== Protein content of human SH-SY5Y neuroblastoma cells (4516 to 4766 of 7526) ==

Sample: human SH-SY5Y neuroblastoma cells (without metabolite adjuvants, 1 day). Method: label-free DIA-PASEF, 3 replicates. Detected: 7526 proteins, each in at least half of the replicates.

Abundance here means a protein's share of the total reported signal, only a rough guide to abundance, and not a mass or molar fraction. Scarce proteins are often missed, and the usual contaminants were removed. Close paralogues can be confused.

gene	accession	name	abundance (ppm)
KBTBD2	Q8IY47	Kelch repeat and BTB domain-containing protein 2	20
HOOK3	Q86VS8	Protein Hook homolog 3	20
STX6	O43752	Syntaxin-6	20
SLC25A40	Q8TBP6	Mitochondrial glutathione transporter SLC25A40	20
PRMT6	Q96LA8	Protein arginine N-methyltransferase 6	20
STX16	O14662	Syntaxin-16	20
MZT2B	Q6NZ67	Mitotic-spindle organizing protein 2B	20
BCAP29	Q9UHQ4	B-cell receptor-associated protein 29	20
MED12	Q93074	Mediator of RNA polymerase II transcription subunit 12	20
PIK3R4	Q99570	Phosphoinositide 3-kinase regulatory subunit 4	20
WDFY1	Q8IWB7	WD repeat and FYVE domain-containing protein 1	20
PCF11	O94913	Pre-mRNA cleavage complex 2 protein Pcf11	20
KATNB1	Q9BVA0	Katanin p80 WD40 repeat-containing subunit B1	20
SETDB1	Q15047	Histone-lysine N-methyltransferase SETDB1	20
GATD1	Q8NB37	Glutamine amidotransferase-like class 1 domain-containing protein 1	20
FAM120C	Q9NX05	Constitutive coactivator of PPAR-gamma-like protein 2	20
MVK	Q03426	Mevalonate kinase	20
TBC1D10B	Q4KMP7	TBC1 domain family member 10B	20
DLG2	Q15700	Disks large homolog 2	20
ANKRD28	O15084	Serine/threonine-protein phosphatase 6 regulatory ankyrin repeat subunit A	20
WDR89	Q96FK6	WD repeat-containing protein 89	20
CTDNEP1	O95476	CTD nuclear envelope phosphatase 1	20
PGAP4	Q9BRR3	GPI-N-acetylgalactosamine transferase PGAP4	20
HERC2	O95714	E3 ubiquitin-protein ligase HERC2	20
ATP6AP2	O75787	Renin receptor	20
ISCA1	Q9BUE6	Iron-sulfur cluster assembly 1 homolog, mitochondrial	20
LYSMD2	Q8IV50	LysM and putative peptidoglycan-binding domain-containing protein 2	20
ISG20L2	Q9H9L3	Interferon-stimulated 20 kDa exonuclease-like 2	20
THTPA	Q9BU02	Thiamine-triphosphatase	20
ARFGAP3	Q9NP61	ADP-ribosylation factor GTPase-activating protein 3	20
TENM4	Q6N022	Teneurin-4	20
GIPC1	O14908	PDZ domain-containing protein GIPC1	20
PHKB	Q93100	Phosphorylase b kinase regulatory subunit beta	20
NOL12	Q9UGY1	Nucleolar protein 12	20
SERPINF1	P36955	Pigment epithelium-derived factor	20
METTL26	Q96S19	Methyltransferase-like 26	20
FAM177A1	Q8N128	Protein FAM177A1	20
CAMK1	Q14012	Calcium/calmodulin-dependent protein kinase type 1	20
NCDN	Q9UBB6	Neurochondrin	20
NEPRO	Q6NW34	Nucleolus and neural progenitor protein	20
ETV6	P41212	Transcription factor ETV6	20
QSOX1	O00391	Sulfhydryl oxidase 1	20
RTF2	Q9BY42	Replication termination factor 2	20
CBX4	O00257	E3 SUMO-protein ligase CBX4	19
WASHC2C	Q9Y4E1	WASH complex subunit 2C	19
TOP3B	O95985	DNA topoisomerase 3-beta-1	19
FN1	P02751	Fibronectin	19
DGLUCY	Q7Z3D6	D-glutamate cyclase, mitochondrial	19
MYCBP2	O75592	E3 ubiquitin-protein ligase MYCBP2	19
TIGAR	Q9NQ88	Fructose-2,6-bisphosphatase TIGAR	19
SPATS2	Q86XZ4	Spermatogenesis-associated serine-rich protein 2	19
ZKSCAN8	Q15776	Zinc finger protein with KRAB and SCAN domains 8	19
Mgu	P10746	Uroporphyrinogen-III synthase	19
METTL17	Q9H7H0	Ribosome assembly protein METTL17, mitochondrial	19
CNST	Q6PJW8	Consortin	19
GSTA4	O15217	Glutathione S-transferase A4	19
NAA30	Q147X3	N-alpha-acetyltransferase 30	19
IPO11	Q9UI26	Importin-11	19
ZFHX3	Q15911	Zinc finger homeobox protein 3	19
GCFC2	P16383	Intron Large complex component GCFC2	19
CYB561	P49447	Transmembrane ascorbate-dependent reductase CYB561	19
WDR45B	Q5MNZ6	WD repeat domain phosphoinositide-interacting protein 3	19
TANC1	Q9C0D5	Protein TANC1	19
POLG	P54098	DNA polymerase subunit gamma-1	19
VANGL2	Q9ULK5	Vang-like protein 2	19
APP	P05067	Amyloid-beta precursor protein	19
TBC1D9B	Q66K14	TBC1 domain family member 9B	19
EPS15	P42566	Epidermal growth factor receptor substrate 15	19
AFF4	Q9UHB7	AF4/FMR2 family member 4	19
RPL22L1	Q6P5R6	Ribosomal protein eL22-like	19
SCD	O00767	Stearoyl-CoA desaturase	19
PLS1	Q14651	Plastin-1	19
DSCC1	Q9BVC3	Sister chromatid cohesion protein DCC1	19
CCNT1	O60563	Cyclin-T1	19
SOS1	Q07889	Son of sevenless homolog 1	19
NEK7	Q8TDX7	Serine/threonine-protein kinase Nek7	19
LRCH1	Q9Y2L9	Leucine-rich repeat and calponin homology domain-containing protein 1	19
ATXN3	P54252	Ataxin-3	19
ALG13	Q9NP73	UDP-N-acetylglucosamine transferase subunit ALG13	19
TRAPPC12	Q8WVT3	Trafficking protein particle complex subunit 12	19
MAEA	Q7L5Y9	E3 ubiquitin-protein transferase MAEA	19
SNX32	Q86XE0	Sorting nexin-32	19
JADE3	Q92613	Protein Jade-3	19
NECTIN1	Q15223	Nectin-1	19
SCO2	O43819	Protein SCO2 homolog, mitochondrial	19
ZNF48	Q96MX3	Zinc finger protein 48	19
NCAPD3	P42695	Condensin-2 complex subunit D3	19
PARG	Q86W56	Poly(ADP-ribose) glycohydrolase	19
STARD7	Q9NQZ5	StAR-related lipid transfer protein 7, mitochondrial	19
HACD2	Q6Y1H2	Very-long-chain (3R)-3-hydroxyacyl-CoA dehydratase 2	19
CCDC127	Q96BQ5	Coiled-coil domain-containing protein 127	19
GLT8D1	Q68CQ7	Glycosyltransferase 8 domain-containing protein 1	19
AFAP1	Q8N556	Actin filament-associated protein 1	19
AS3MT	Q9HBK9	Arsenite methyltransferase	19
BRPF1	P55201	Peregrin	19
OGDHL	Q9ULD0	2-oxoglutarate dehydrogenase-like, mitochondrial	19
TBC1D23	Q9NUY8	TBC1 domain family member 23	19
TGFBRAP1	Q8WUH2	Transforming growth factor-beta receptor-associated protein 1	19
IRS2	Q9Y4H2	Insulin receptor substrate 2	19
SVIL	O95425	Supervillin	19
TRMT11	Q7Z4G4	tRNA (guanine(10)-N(2))-methyltransferase TRMT11	19
MED27	Q6P2C8	Mediator of RNA polymerase II transcription subunit 27	19
CLIP1	P30622	CAP-Gly domain-containing linker protein 1	19
EPHX2	P34913	Bifunctional epoxide hydrolase 2	19
TGOLN2	O43493	Trans-Golgi network integral membrane protein 2	19
ZDHHC13	Q8IUH4	Palmitoyltransferase ZDHHC13	19
LGALSL	Q3ZCW2	Galectin-related protein	19
HIRA	P54198	Protein HIRA	19
ROCK1	Q13464	Rho-associated protein kinase 1	19
SIGMAR1	Q99720	Sigma non-opioid intracellular receptor 1	19
SLC29A1	Q99808	Equilibrative nucleoside transporter 1	19
PHF2	O75151	Lysine-specific demethylase PHF2	19
BORCS6	Q96GS4	BLOC-1-related complex subunit 6	19
NQO2	P16083	Ribosyldihydronicotinamide dehydrogenase [quinone]	19
ARL2BP	Q9Y2Y0	ADP-ribosylation factor-like protein 2-binding protein	19
BNIP2	Q12982	BCL2/adenovirus E1B 19 kDa protein-interacting protein 2	19
HERC4	Q5GLZ8	Probable E3 ubiquitin-protein ligase HERC4	19
ZNF593	O00488	Zinc finger protein 593	19
PI4KA	P42356	Phosphatidylinositol 4-kinase alpha	19
MLYCD	O95822	Malonyl-CoA decarboxylase, mitochondrial	19
COL4A2	P08572	Collagen alpha-2(IV) chain	19
C1orf198	Q9H425	Uncharacterized protein C1orf198	19
OS9	Q13438	Protein OS-9	19
TNS3	Q68CZ2	Tensin-3	19
ZWILCH	Q9H900	Protein zwilch homolog	19
NCEH1	Q6PIU2	Neutral cholesterol ester hydrolase 1	19
TADA2B	Q86TJ2	Transcriptional adapter 2-beta	19
DAXX	Q9UER7	Death domain-associated protein 6	19
LMO3	Q8TAP4	LIM domain only protein 3	19
SLBP	Q14493	Histone RNA hairpin-binding protein	19
WDR13	Q9H1Z4	WD repeat-containing protein 13	19
NDUFAB1	O14561	Acyl carrier protein, mitochondrial	19
CXXC1	Q9P0U4	CXXC-type zinc finger protein 1	19
GHDC	Q8N2G8	GH3 domain-containing protein	19
POLD3	Q15054	DNA polymerase delta subunit 3	19
MOB2	Q70IA6	MOB kinase activator 2	19
MGMT	P16455	Methylated-DNA--protein-cysteine methyltransferase	19
ACTR3B	Q9P1U1	Actin-related protein 3B	19
TBC1D4	O60343	TBC1 domain family member 4	19
CCNH	P51946	Cyclin-H	19
OTUD7B	Q6GQQ9	OTU domain-containing protein 7B	19
CAMSAP2	Q08AD1	Calmodulin-regulated spectrin-associated protein 2	19
BICD1	Q96G01	Protein bicaudal D homolog 1	19
PEX1	O43933	Peroxisomal ATPase PEX1	19
BIN1	O00499	Myc box-dependent-interacting protein 1	19
PEX16	Q9Y5Y5	Peroxisomal membrane protein PEX16	19
HMBOX1	Q6NT76	Homeobox-containing protein 1	19
DPH5	Q9H2P9	Diphthine methyl ester synthase	19
POLR3E	Q9NVU0	DNA-directed RNA polymerase III subunit RPC5	19
LRSAM1	Q6UWE0	E3 ubiquitin-protein ligase LRSAM1	19
COLEC11	Q9BWP8	Collectin-11	19
SLC12A6	Q9UHW9	Solute carrier family 12 member 6	19
SIRT1	Q96EB6	NAD-dependent protein deacetylase sirtuin-1	19
TENT4B	Q8NDF8	Terminal nucleotidyltransferase 4B	19
PACSIN3	Q9UKS6	Protein kinase C and casein kinase substrate in neurons protein 3	19
MCRS1	Q96EZ8	Microspherule protein 1	19
RALGAPA2	Q2PPJ7	Ral GTPase-activating protein subunit alpha-2	19
BOD1	Q96IK1	Biorientation of chromosomes in cell division protein 1	19
TEX30	Q5JUR7	Testis-expressed protein 30	19
SLC25A25	Q6KCM7	Mitochondrial adenyl nucleotide antiporter SLC25A25	19
SMG8	Q8ND04	Nonsense-mediated mRNA decay factor SMG8	19
CLK2	P49760	Dual specificity protein kinase CLK2	19
SMG9	Q9H0W8	Nonsense-mediated mRNA decay factor SMG9	19
KIF13B	Q9NQT8	Kinesin-like protein KIF13B	19
CC2D1A	Q6P1N0	Coiled-coil and C2 domain-containing protein 1A	19
EVL	Q9UI08	Ena/VASP-like protein	19
COG3	Q96JB2	Conserved oligomeric Golgi complex subunit 3	19
SLU7	O95391	Pre-mRNA-splicing factor SLU7	19
RRP36	Q96EU6	Ribosomal RNA processing protein 36 homolog	18
PM20D2	Q8IYS1	Xaa-Arg dipeptidase	18
DNTTIP1	Q9H147	Deoxynucleotidyltransferase terminal-interacting protein 1	18
SPG7	Q9UQ90	Mitochondrial inner membrane m-AAA protease component paraplegin	18
ZNF3	P17036	Zinc finger protein 3	18
TTI2	Q6NXR4	TELO2-interacting protein 2	18
STX10	O60499	Syntaxin-10	18
CLN6	Q9NWW5	Ceroid-lipofuscinosis neuronal protein 6	18
ALAD	P13716	Delta-aminolevulinic acid dehydratase	18
KBTBD11	O94819	Kelch repeat and BTB domain-containing protein 11	18
SIRT2	Q8IXJ6	NAD-dependent protein deacetylase sirtuin-2	18
BRD7	Q9NPI1	Bromodomain-containing protein 7	18
INPP4A	Q96PE3	Inositol polyphosphate-4-phosphatase type I A	18
LEMD3	Q9Y2U8	Inner nuclear membrane protein Man1	18
HID1	Q8IV36	Protein HID1	18
PARD3	Q8TEW0	Partitioning defective 3 homolog	18
KEAP1	Q14145	Kelch-like ECH-associated protein 1	18
NAV1	Q8NEY1	Neuron navigator 1	18
ASMTL	O95671	Probable bifunctional dTTP/UTP pyrophosphatase/methyltransferase protein	18
HAUS2	Q9NVX0	HAUS augmin-like complex subunit 2	18
EMSY	Q7Z589	BRCA2-interacting transcriptional repressor EMSY	18
MSRA	Q9UJ68	Mitochondrial peptide methionine sulfoxide reductase	18
PLCD1	P51178	1-phosphatidylinositol 4,5-bisphosphate phosphodiesterase delta-1	18
HSF1	Q00613	Heat shock factor protein 1	18
PPM1L	Q5SGD2	Protein phosphatase 1L	18
S100A4	P26447	Protein S100-A4	18
RXRB	P28702	Retinoic acid receptor RXR-beta	18
LRRC41	Q15345	Leucine-rich repeat-containing protein 41	18
EEA1	Q15075	Early endosome antigen 1	18
TMPPE	Q6ZT21	Transmembrane protein with metallophosphoesterase domain	18
INPPL1	O15357	Phosphatidylinositol 3,4,5-trisphosphate 5-phosphatase 2	18
HSPA12A	O43301	Heat shock 70 kDa protein 12A	18
MINDY3	Q9H8M7	Ubiquitin carboxyl-terminal hydrolase MINDY-3	18
STAM2	O75886	Signal transducing adapter molecule 2	18
EIF4EBP2	Q13542	Eukaryotic translation initiation factor 4E-binding protein 2	18
ITPR2	Q14571	Inositol 1,4,5-trisphosphate-gated calcium channel ITPR2	18
CDK5RAP2	Q96SN8	CDK5 regulatory subunit-associated protein 2	18
ZNF384	Q8TF68	Zinc finger protein 384	18
PARVA	Q9NVD7	Alpha-parvin	18
SLC33A1	O00400	Acetyl-coenzyme A transporter 1	18
CDK13	Q14004	Cyclin-dependent kinase 13	18
TRIM65	Q6PJ69	E3 ubiquitin-protein ligase TRIM65	18
ASDURF	L0R819	ASNSD1 upstream open reading frame protein	18
GOLM2	Q6P4E1	Protein GOLM2	18
BAG4	O95429	BAG family molecular chaperone regulator 4	18
LIMD1	Q9UGP4	LIM domain-containing protein 1	18
ANKHD1	Q8IWZ3	Ankyrin repeat and KH domain-containing protein 1	18
AKAP13	Q12802	A-kinase anchor protein 13	18
REEP4	Q9H6H4	Receptor expression-enhancing protein 4	18
TTC19	Q6DKK2	Tetratricopeptide repeat protein 19, mitochondrial	18
OSBPL11	Q9BXB4	Oxysterol-binding protein-related protein 11	18
DHX33	Q9H6R0	ATP-dependent RNA helicase DHX33	18
GOPC	Q9HD26	Golgi-associated PDZ and coiled-coil motif-containing protein	18
RERE	Q9P2R6	Arginine-glutamic acid dipeptide repeats protein	18
POMK	Q9H5K3	Protein O-mannose kinase	18
UBXN6	Q9BZV1	UBX domain-containing protein 6	18
ATF7IP	Q6VMQ6	Activating transcription factor 7-interacting protein 1	18
ADAM9	Q13443	Disintegrin and metalloproteinase domain-containing protein 9	18
LYRM4	Q9HD34	LYR motif-containing protein 4	18
MTR	Q99707	Methionine synthase	18
COMMD5	Q9GZQ3	COMM domain-containing protein 5	18
GYS1	P13807	Glycogen [starch] synthase, muscle	18
CTU1	Q7Z7A3	Cytoplasmic tRNA 2-thiolation protein 1	18
XPNPEP3	Q9NQH7	Xaa-Pro aminopeptidase 3	18
ABCD1	P33897	ATP-binding cassette sub-family D member 1	18
TAB1	Q15750	TGF-beta-activated kinase 1 and MAP3K7-binding protein 1	18
VPS37B	Q9H9H4	Vacuolar protein sorting-associated protein 37B	18
SPTY2D1	Q68D10	Protein SPT2 homolog	18
DPH1	Q9BZG8	2-(3-amino-3-carboxypropyl)histidine synthase subunit 1	18
WDR37	Q9Y2I8	WD repeat-containing protein 37	18
SHPRH	Q149N8	E3 ubiquitin-protein ligase SHPRH	18
CLASRP	Q8N2M8	CLK4-associating serine/arginine rich protein	18
DDX55	Q8NHQ9	ATP-dependent RNA helicase DDX55	18
SORBS3	O60504	Vinexin	18
LAGE3	Q14657	EKC/KEOPS complex subunit LAGE3	18
PKP4	Q99569	Plakophilin-4	18
PAK5	Q9P286	Serine/threonine-protein kinase PAK 5	18
GOLGA5	Q8TBA6	Golgin subfamily A member 5	18
BCOR	Q6W2J9	BCL-6 corepressor	18
FMC1	Q96HJ9	Protein FMC1 homolog	18
WDR41	Q9HAD4	WD repeat-containing protein 41	18
WDCP	Q9H6R7	WD repeat and coiled-coil-containing protein	18
CWC27	Q6UX04	Spliceosome-associated protein CWC27 homolog	18